## MDH1 (Malate dehydrogenase) in Macaca mulatta [H9Z920]

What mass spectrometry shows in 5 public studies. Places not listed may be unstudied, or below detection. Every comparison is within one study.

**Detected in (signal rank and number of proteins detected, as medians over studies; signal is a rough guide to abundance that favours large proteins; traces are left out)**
superior temporal gyrus | rank 15 of 6000 (1 study)
frontal pole | rank 26 of 6000 (1 study)
kidney | rank 28 of 5900 (1 study)
hippocampus | rank 28 of 5800 (1 study)
adrenal gland | rank 55 of 7100 (1 study)
entorhinal cortex | rank 25 of 1300 (1 study)
pituitary gland | rank 64 of 7200 (1 study)
primary visual cortex | rank 28 of 1200 (1 study)
thymus | rank 70 of 6800 (1 study)
dorsolateral prefrontal cortex | rank 34 of 1100 (1 study)
cecum | rank 110 of 6500 (1 study)
fallopian tube | rank 120 of 6400 (1 study)
skeletal muscle | rank 70 of 2000 (1 study)
liver | rank 120 of 4900 (1 study)
uterus | rank 160 of 4800 (1 study)
spleen | rank 180 of 6400 (1 study)
seminal plasma | rank 110 of 1600 (1 study)
femoral artery | rank 160 of 3500 (1 study)
cerebrospinal fluid | rank 340 of 750 (1 study)

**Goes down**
lens nucleus of female rhesus macaques | water-insoluble vs water-soluble fraction, young | 4.1× (n=4)
lens nucleus of female rhesus macaques | water-insoluble vs water-soluble fraction, old | 6.5× (n=4)